Title: cgp-1, GTP-binding protein cgp-1, Caenorhabditis elegans

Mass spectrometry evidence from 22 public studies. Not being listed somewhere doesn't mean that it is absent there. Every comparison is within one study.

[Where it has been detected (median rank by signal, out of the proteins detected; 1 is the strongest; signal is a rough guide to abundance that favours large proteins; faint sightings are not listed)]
* embryo | #980 of 1900 (1 study)
* L4 larva | #2000 of 6000 (1 study)
* whole animal | #2400 of 5000 (3 studies, 1900 to 2500)
* whole organism | #2200 of 3800 (5 studies, 1900 to 3000)
* whole body | #2700 of 5200 (6 studies, 1100 to 3200)
* young adult | #2900 of 5200 (2 studies, 2400 to 3300)

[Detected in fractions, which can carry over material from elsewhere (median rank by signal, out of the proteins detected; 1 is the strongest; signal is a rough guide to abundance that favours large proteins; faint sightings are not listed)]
* L4 larva, mitochondria | #1300 of 5900 (1 study)

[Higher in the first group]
* single whole adult Caenorhabditis elegans worms | adult day 10 vs adult day 1 | 2.2-fold (n=10)
* single whole adult Caenorhabditis elegans worms | adult day 5 vs adult day 1 | 1.8-fold (n=11)
* whole L1 larvae of Caenorhabditis elegans (wild type N2) | UV-B (60 mJ/cm2, 6 h) vs mock treatment | 2.5-fold (n=5)
* whole L1 larvae of Caenorhabditis elegans lin-52(n771) mutants | UV-B (60 mJ/cm2, 6 h) vs mock treatment | 4.3-fold (n=5)
* insoluble protein aggregates from Caenorhabditis elegans | day 6 vs day 0, wild type | 5.2-fold (n=3)
* insoluble fraction of lysate from non-synchronized hsp-17 deletion Caenorhabditis elegans heated at 37 °C | added Hsp16.2 vs no added chaperone | 6.8-fold (n=4)
* insoluble fraction of lysate from non-synchronized hsp-17 deletion Caenorhabditis elegans heated at 37 °C | added Sip1 vs no added chaperone | 2.2-fold (n=4)
* whole adult Caenorhabditis elegans worms fed E. coli HT115 | tif-1A RNAi vs control RNAi at adult day 12 | 1.6-fold (n=5)
* whole adult Caenorhabditis elegans wild-type N2 worms | Pseudomonas aeruginosa PA14 infection vs E. coli OP50 in wild-type worms | 11-fold (n=5)
* whole adult Caenorhabditis elegans npr-8 mutant worms | Pseudomonas aeruginosa PA14 infection vs E. coli OP50 in npr-8 mutant worms | 7.7-fold (n=5)
* 1-day-old adult Caenorhabditis elegans sek-1 mutant worms | cisplatin (300 ug/ml, 6 h) vs untreated, in sek-1 mutants | 1.4-fold (n=4)

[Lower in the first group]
* soluble fraction of lysate from non-synchronized hsp-17 deletion Caenorhabditis elegans heated at 37 °C | added Hsp17 vs no added chaperone | 1.7-fold (n=4)
* whole adult C. elegans worms | day 5 vs day 1 of adulthood, wild type | 2.2-fold (n=4)

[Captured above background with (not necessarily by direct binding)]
* oligo(dT) pull-downs from young adult vhl-1(ok161) mutant Caenorhabditis elegans worms | UV-crosslinked vs non-crosslinked oligo(dT) capture, vhl-1(ok161) mutant | 9.2-fold (n=2)